# MORF9 (Multiple organellar RNA editing factor 9, chloroplastic) in Arabidopsis thaliana

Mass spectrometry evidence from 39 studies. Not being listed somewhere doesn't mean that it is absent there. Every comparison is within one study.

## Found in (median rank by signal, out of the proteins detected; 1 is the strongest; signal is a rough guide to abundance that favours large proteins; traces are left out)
- rosette; rank 620 of 2500 (5 studies, 560 to 2500)
- mature pollen; rank 1000 of 3700 (1 study)
- seedling; rank 1200 of 3800 (15 studies, middle half 950 to 1800)
- shoot; rank 1500 of 5200 (4 studies, 1300 to 2700)
- leaf; rank 1100 of 2800 (9 studies, middle half 930 to 1500)
- seed; rank 2900 of 7800 (1 study)
- whole plant; rank 2400 of 4900 (3 studies, 220 to 2700)
- leaf epidermis; rank 2500 of 3700 (1 study)

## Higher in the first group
- seeds of Arabidopsis thaliana accession Col-0 | imbibed (48 h) vs after-ripened seeds, monosomal fraction | 5.9x (n=3)
- seeds of Arabidopsis thaliana accession Col-0 | imbibed (48 h) vs freshly harvested seeds, polysomal fraction | 3.2x (n=3)
- seeds of Arabidopsis thaliana accession Cvi-0 | imbibed (48 h) vs after-ripened seeds, monosomal fraction | 2.6x (n=3)
- whole seedlings of Arabidopsis thaliana Col-0 grown 3 days in the dark | 24 h white light vs 0 h (etiolated) | 3.7x (n=3)
- whole seedlings of Arabidopsis thaliana Col-0 grown 3 days in the dark | 48 h white light vs 0 h (etiolated) | 7.7x (n=3)
- whole seedlings of Arabidopsis thaliana Col-0 grown 3 days in the dark | 72 h white light vs 0 h (etiolated) | 6.2x (n=3)
- whole seedlings of Arabidopsis thaliana Col-0 grown 3 days in the dark | 96 h white light vs 0 h (etiolated) | 6.7x (n=3)
- Arabidopsis thaliana plants | carbon starvation vs control with carbon, in atg5 knockout | 1.7x (n=4)

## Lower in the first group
- seeds of Arabidopsis thaliana accession Cvi-0 vs seeds of Arabidopsis thaliana accession Col-0 | Cvi-0 vs Col-0, imbibed seeds, monosomal fraction | 2.1x (n=3)
- Arabidopsis thaliana Col-0 plants | nitrogen starvation vs control with nitrogen | 3.4x (n=4)
- Arabidopsis thaliana plants | nitrogen starvation vs control with nitrogen, in atg5 knockout | 9.1x (n=4)
- Arabidopsis thaliana plants | nitrogen starvation vs control with nitrogen, in atg7 knockout | 8.4x (n=4)
- Arabidopsis thaliana plants | nitrogen starvation vs control with nitrogen, in atg8 nine-gene mutant | 6.3x (n=4)